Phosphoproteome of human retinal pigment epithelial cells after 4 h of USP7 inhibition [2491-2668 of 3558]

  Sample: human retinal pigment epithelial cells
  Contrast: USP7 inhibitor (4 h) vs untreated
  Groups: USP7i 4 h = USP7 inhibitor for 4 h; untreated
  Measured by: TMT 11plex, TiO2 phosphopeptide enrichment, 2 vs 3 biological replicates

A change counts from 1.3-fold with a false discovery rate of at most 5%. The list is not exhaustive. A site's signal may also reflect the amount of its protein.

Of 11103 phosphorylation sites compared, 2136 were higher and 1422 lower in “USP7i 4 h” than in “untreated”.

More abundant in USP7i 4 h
  CTNND1 S4 – Catenin delta-1 [O60716] | 1.7×
  SRRT S21 – Serrate RNA effector molecule homolog [Q9BXP5] | 1.7×
  AHNAK2 S102 – Protein AHNAK2 [Q8IVF2] | 1.7×
  ANKRD17 S2401 – Ankyrin repeat domain-containing protein 17 [O75179] | 1.7×
  SCAF11 S1127 – Protein SCAF11 [Q99590] | 1.7×
  RAB34 S241 – Ras-related protein Rab-34 [Q9BZG1] | 1.7×
  LMO7 S1295 – LIM domain only protein 7 [Q8WWI1] | 1.7×
  ITGB1 T789 – Integrin beta-1 [P05556] | 1.7×
  RAPH1 S996 – Ras-associated and pleckstrin homology domains-containing protein 1 [Q70E73] | 1.7×
  OSBPL10 S64 – Oxysterol-binding protein-related protein 10 [Q9BXB5] | 1.7×
  CORO7 S21 – Coronin-7 [P57737] | 1.6×
  ZC3H13 T1238 – Zinc finger CCCH domain-containing protein 13 [Q5T200] | 1.6×
  FTSJ3 S644 – pre-rRNA 2'-O-ribose RNA methyltransferase FTSJ3 [Q8IY81] | 1.6×
  ITGB1 Y783 – Integrin beta-1 [P05556] | 1.6×
  HOMER3 S256 – Homer protein homolog 3 [Q9NSC5] | 1.6×
  GPATCH11 S141 – G patch domain-containing protein 11 [Q8N954] | 1.6×
  SP100 S394 – Nuclear autoantigen Sp-100 [P23497] | 1.6×
  CORO7 S465 – Coronin-7 [P57737] | 1.6×
  AHNAK S4993 – Neuroblast differentiation-associated protein AHNAK [Q09666] | 1.6×
  LMO7 S1493 – LIM domain only protein 7 [Q8WWI1] | 1.6×
  SNX9 S200 – Sorting nexin-9 [Q9Y5X1] | 1.6×
  MARCKS S118 – Myristoylated alanine-rich C-kinase substrate [P29966] | 1.6×
  MARCKS T120 – Myristoylated alanine-rich C-kinase substrate [P29966] | 1.6×
  DUS2 S488 – tRNA-dihydrouridine(20) synthase [NAD(P)+]-like [Q9NX74] | 1.6×
  AHNAK S5397 – Neuroblast differentiation-associated protein AHNAK [Q09666] | 1.6×
  ATXN2L S168 – Ataxin-2-like protein [Q8WWM7] | 1.6×
  KIAA1671 S1488 – Uncharacterized protein KIAA1671 [Q9BY89] | 1.6×
  EPS15 S796 – Epidermal growth factor receptor substrate 15 [P42566] | 1.6×
  TUBB4B/TUBB4A/TUBB8 T72 – Tubulin beta-4B chain [P68371] | 1.6×
  SON S152 – Protein SON [P18583] | 1.6×
  LMO7 S1189 – LIM domain only protein 7 [Q8WWI1] | 1.6×
  RBM14 S280 – RNA-binding protein 14 [Q96PK6] | 1.6×
  TNKS1BP1 S882 – 182 kDa tankyrase-1-binding protein [Q9C0C2] | 1.6×
  OPTN S342 – Optineurin [Q96CV9] | 1.6×
  INPP5F S783 – Phosphatidylinositide phosphatase SAC2 [Q9Y2H2] | 1.6×
  TRIO T2443 – Triple functional domain protein [O75962] | 1.6×
  UBAP2L S116 – Ubiquitin-associated protein 2-like [Q14157] | 1.6×
  CEP170 S994 – Centrosomal protein of 170 kDa [Q5SW79] | 1.6×
  IRS1 S1078 – Insulin receptor substrate 1 [P35568] | 1.6×
  GMIP S256 – GEM-interacting protein [Q9P107] | 1.6×
  MYO9B S1405 – Unconventional myosin-IXb [Q13459] | 1.6×
  PPP1R12A S995 – Protein phosphatase 1 regulatory subunit 12A [O14974] | 1.6×
  SMARCC2 S701 – SWI/SNF complex subunit SMARCC2 [Q8TAQ2] | 1.6×
  LMO7 S211 – LIM domain only protein 7 [Q8WWI1] | 1.6×
  CNTROB S78 – Centrobin [Q8N137] | 1.6×
  SHC1 Y427 – SHC-transforming protein 1 [P29353] | 1.6×
  CTNND1 S269 – Catenin delta-1 [O60716] | 1.6×
  GATAD2A T20 – Transcriptional repressor p66-alpha [Q86YP4] | 1.6×
  SAMHD1 S10 – Deoxynucleoside triphosphate triphosphohydrolase SAMHD1 [Q9Y3Z3] | 1.6×
  DSG2 S893 – Desmoglein-2 [Q14126] | 1.6×
  SARM1 S54 – NAD(+) hydrolase SARM1 [Q6SZW1] | 1.6×
  RBM17 S266 – Splicing factor 45 [Q96I25] | 1.6×
  WASHC2A/WASHC2C S653 – WASH complex subunit 2A [Q641Q2] | 1.6×
  RANBP2 S955 – E3 SUMO-protein ligase RanBP2 [P49792] | 1.6×
  SYNC S26 – Syncoilin [Q9H7C4] | 1.6×
  GPKOW S42 – G-patch domain and KOW motifs-containing protein [Q92917] | 1.6×
  AHNAK2 S1172 – Protein AHNAK2 [Q8IVF2] | 1.6×
  PCM1 S93 – Pericentriolar material 1 protein [Q15154] | 1.6×
  TMEM237 S106 – Transmembrane protein 237 [Q96Q45] | 1.6×
  STK4 S438 – Serine/threonine-protein kinase 4 [Q13043] | 1.6×
  NUP50 S221 – Nuclear pore complex protein Nup50 [Q9UKX7] | 1.6×
  GTF2I S210 – General transcription factor II-I [P78347] | 1.6×
  MTCL1 T1675 – Microtubule cross-linking factor 1 [Q9Y4B5] | 1.6×
  SMC3 S1067 – Structural maintenance of chromosomes protein 3 [Q9UQE7] | 1.6×
  PPP1R13L S113 – RelA-associated inhibitor [Q8WUF5] | 1.6×
  MAP4K4 S710 – Mitogen-activated protein kinase kinase kinase kinase 4 [O95819] | 1.6×
  MTA1 S639 – Metastasis-associated protein MTA1 [Q13330] | 1.6×
  NFATC4 S311 – Nuclear factor of activated T-cells, cytoplasmic 4 [Q14934] | 1.6×
  AHNAK S559 – Neuroblast differentiation-associated protein AHNAK [Q09666] | 1.6×
  TCEAL3/TCEAL6/TCEAL5 S121 – Transcription elongation factor A protein-like 3 [Q969E4] | 1.6×
  CTNNA1/CTNNA2 T658 – Catenin alpha-1 [P35221] | 1.6×
  SORBS3 S395 – Vinexin [O60504] | 1.6×
  STAT1 S727 – Signal transducer and activator of transcription 1-alpha/beta [P42224] | 1.6×
  GORASP2 T222 – Golgi reassembly-stacking protein 2 [Q9H8Y8] | 1.6×
  DNAJC9 S109 – DnaJ homolog subfamily C member 9 [Q8WXX5] | 1.6×
  RAI14 S318 – Ankycorbin [Q9P0K7] | 1.6×
  UACA T259 – Uveal autoantigen with coiled-coil domains and ankyrin repeats [Q9BZF9] | 1.6×
  SPART S102 – Spartin [Q8N0X7] | 1.6×
  EIF4ENIF1 S577 – Eukaryotic translation initiation factor 4E transporter [Q9NRA8] | 1.6×
  UBR4 S178 – E3 ubiquitin-protein ligase UBR4 [Q5T4S7] | 1.6×
  HNRNPA1 S199 – Heterogeneous nuclear ribonucleoprotein A1 [P09651] | 1.6×
  EML3 T881 – Echinoderm microtubule-associated protein-like 3 [Q32P44] | 1.6×
  RELA S45 – Transcription factor p65 [Q04206] | 1.6×
  LUZP1 S440 – Leucine zipper protein 1 [Q86V48] | 1.6×
  CCDC9B S392 – Coiled-coil domain-containing protein 9B [Q6ZUT6] | 1.6×
  MTA1 S522 – Metastasis-associated protein MTA1 [Q13330] | 1.6×
  NUP188 S1523 – Nucleoporin NUP188 [Q5SRE5] | 1.6×
  CTTN S150 – Src substrate cortactin [Q14247] | 1.6×
  THOC2 T1385 – THO complex subunit 2 [Q8NI27] | 1.6×

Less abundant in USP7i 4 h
  IWS1 S313 – Protein IWS1 homolog [Q96ST2] | 1.3×
  OSBPL1A S890 – Oxysterol-binding protein-related protein 1 [Q9BXW6] | 1.3×
  PYGO2 T302 – Pygopus homolog 2 [Q9BRQ0] | 1.3×
  ZC3H13 S1194 – Zinc finger CCCH domain-containing protein 13 [Q5T200] | 1.3×
  BRD3 S263 – Bromodomain-containing protein 3 [Q15059] | 1.3×
  CHAMP1 S459 – Chromosome alignment-maintaining phosphoprotein 1 [Q96JM3] | 1.3×
  PRPF6 S143 – Pre-mRNA-processing factor 6 [O94906] | 1.3×
  KANSL1 S1045 – KAT8 regulatory NSL complex subunit 1 [Q7Z3B3] | 1.3×
  TJP2 S1159 – Tight junction protein 2 [Q9UDY2] | 1.3×
  CDK12 S303 – Cyclin-dependent kinase 12 [Q9NYV4] | 1.3×
  NR2C2 S46 – Nuclear receptor subfamily 2 group C member 2 [P49116] | 1.3×
  LUC7L S363 – Putative RNA-binding protein Luc7-like 1 [Q9NQ29] | 1.3×
  FTSJ1 S271 – tRNA (cytidine(32)/guanosine(34)-2'-O)-methyltransferase [Q9UET6] | 1.3×
  ZCCHC8 S424 – Zinc finger CCHC domain-containing protein 8 [Q6NZY4] | 1.3×
  RSF1 S540 – Remodeling and spacing factor 1 [Q96T23] | 1.3×
  CDC5L T396 – Cell division cycle 5-like protein [Q99459] | 1.3×
  AKAP12 S381 – A-kinase anchor protein 12 [Q02952] | 1.3×
  MYCBP2 S3505 – E3 ubiquitin-protein ligase MYCBP2 [O75592] | 1.3×
  KIAA1671 S404 – Uncharacterized protein KIAA1671 [Q9BY89] | 1.3×
  SPEN S1268 and/or S1278 – Msx2-interacting protein [Q96T58] | 1.3×
  CIC T2227 – Protein capicua homolog [Q96RK0] | 1.3×
  ATP13A3 S817 – Polyamine-transporting ATPase 13A3 [Q9H7F0] | 1.3×
  SRRM2 S2123 – Serine/arginine repetitive matrix protein 2 [Q9UQ35] | 1.3×
  SUV39H2 S388 – Histone-lysine N-methyltransferase SUV39H2 [Q9H5I1] | 1.3×
  NSFL1C T138 – NSFL1 cofactor p47 [Q9UNZ2] | 1.3×
  RRP1B S732 – Ribosomal RNA processing protein 1 homolog B [Q14684] | 1.3×
  CDC42EP4 S292 – Cdc42 effector protein 4 [Q9H3Q1] | 1.3×
  APIP S87 – Methylthioribulose-1-phosphate dehydratase [Q96GX9] | 1.3×
  RBM12B S839 – RNA-binding protein 12B [Q8IXT5] | 1.3×
  VIM S419 – Vimentin [P08670] | 1.3×
  OBSL1 S10 – Obscurin-like protein 1 [O75147] | 1.3×
  SPEN S1222 – Msx2-interacting protein [Q96T58] | 1.3×
  GBF1 S1790 – Golgi-specific brefeldin A-resistance guanine nucleotide exchange factor 1 [Q92538] | 1.3×
  IRS2 S365 – Insulin receptor substrate 2 [Q9Y4H2] | 1.3×
  SRRM1 S901 – Serine/arginine repetitive matrix protein 1 [Q8IYB3] | 1.3×
  LMNB2 S421 – Lamin-B2 [Q03252] | 1.3×
  LMNA S414 – Prelamin-A/C [P02545] | 1.3×
  JMJD1C S652 – Probable JmjC domain-containing histone demethylation protein 2C [Q15652] | 1.3×
  YJU2 S213 and/or S220 – Splicing factor YJU2 [Q9BW85] | 1.3×
  HNRNPM S637 – Heterogeneous nuclear ribonucleoprotein M [P52272] | 1.3×
  SEC62 S117 – Translocation protein SEC62 [Q99442] | 1.3×
  MPHOSPH8 S164 – M-phase phosphoprotein 8 [Q99549] | 1.3×
  SRSF9 Y214 – Serine/arginine-rich splicing factor 9 [Q13242] | 1.3×
  TFG S150 – Protein TFG [Q92734] | 1.3×
  YBX1 S176 – Y-box-binding protein 1 [P67809] | 1.3×
  EHBP1 S751 – EH domain-binding protein 1 [Q8NDI1] | 1.3×
  IWS1 S252 – Protein IWS1 homolog [Q96ST2] | 1.3×
  NUCKS1 S214 – Nuclear ubiquitous casein and cyclin-dependent kinase substrate 1 [Q9H1E3] | 1.3×
  DUT S248 – Deoxyuridine 5'-triphosphate nucleotidohydrolase, mitochondrial [P33316] | 1.3×
  MYO9B S1281 – Unconventional myosin-IXb [Q13459] | 1.3×
  PDCD11 S1498 – Protein RRP5 homolog [Q14690] | 1.3×
  SGTA T81 – Small glutamine-rich tetratricopeptide repeat-containing protein alpha [O43765] | 1.3×
  AHNAK S3054 – Neuroblast differentiation-associated protein AHNAK [Q09666] | 1.3×
  PRKCA S10 – Protein kinase C alpha type [P17252] | 1.3×
  STIP1 S481 – Stress-induced-phosphoprotein 1 [P31948] | 1.3×
  SUN2 T107 – SUN domain-containing protein 2 [Q9UH99] | 1.3×
  SFSWAP S909 – Splicing factor, suppressor of white-apricot homolog [Q12872] | 1.3×
  RNPS1 T161 – RNA-binding protein with serine-rich domain 1 [Q15287] | 1.3×
  MYH9 S1943 – Myosin-9 [P35579] | 1.3×
  IWS1 S235 and/or S237 – Protein IWS1 homolog [Q96ST2] | 1.3×
  DHX16 S103 – Pre-mRNA-splicing factor ATP-dependent RNA helicase DHX16 [O60231] | 1.3×
  PCNX3 S287 – Pecanex-like protein 3 [Q9H6A9] | 1.3×
  FNBP4 S18 – Formin-binding protein 4 [Q8N3X1] | 1.3×
  TNKS1BP1 S872 – 182 kDa tankyrase-1-binding protein [Q9C0C2] | 1.3×
  SYNRG S1075 – Synergin gamma [Q9UMZ2] | 1.3×
  PCNX1 S571 – Pecanex-like protein 1 [Q96RV3] | 1.3×
  PTPN14 S594 – Tyrosine-protein phosphatase non-receptor type 14 [Q15678] | 1.3×
  SPEN S1857 – Msx2-interacting protein [Q96T58] | 1.3×
  PRR12 T1561 and/or S1568 – Proline-rich protein 12 [Q9ULL5] | 1.3×
  TOP2B S1524 – DNA topoisomerase 2-beta [Q02880] | 1.3×
  GLYR1 S122 – Cytokine-like nuclear factor N-PAC [Q49A26] | 1.3×
  SRP72 S625 – Signal recognition particle subunit SRP72 [O76094] | 1.3×
  WAC S53 – WW domain-containing adapter protein with coiled-coil [Q9BTA9] | 1.3×
  SAFB S589 – Scaffold attachment factor B1 [Q15424] | 1.3×
  SRCAP S1859 – Helicase SRCAP [Q6ZRS2] | 1.3×
  RB1 T373 – Retinoblastoma-associated protein [P06400] | 1.3×
  REV3L S1983 – DNA polymerase zeta catalytic subunit [O60673] | 1.3×
  USP20 S132 – Ubiquitin carboxyl-terminal hydrolase 20 [Q9Y2K6] | 1.3×
  SRRM1 S426 – Serine/arginine repetitive matrix protein 1 [Q8IYB3] | 1.3×
  BUD13 S325 – BUD13 homolog [Q9BRD0] | 1.3×
  MON1A S128 – Vacuolar fusion protein MON1 homolog A [Q86VX9] | 1.3×
  ZRSR2 S349 – U2 small nuclear ribonucleoprotein auxiliary factor 35 kDa subunit-related protein 2 [Q15696] | 1.3×
  MTMR2 S58 – Phosphatidylinositol-3,5-bisphosphate 3-phosphatase MTMR2 [Q13614] | 1.3×
  PPIG S356 – Peptidyl-prolyl cis-trans isomerase G [Q13427] | 1.3×
  FUBP3 S569 – Far upstream element-binding protein 3 [Q96I24] | 1.3×
  PHIP S692 – PH-interacting protein [Q8WWQ0] | 1.3×
  SHB S388 – SH2 domain-containing adapter protein B [Q15464] | 1.3×
  BCLAF1 S177 – Bcl-2-associated transcription factor 1 [Q9NYF8] | 1.3×
  LARP7 S261 – La-related protein 7 [Q4G0J3] | 1.3×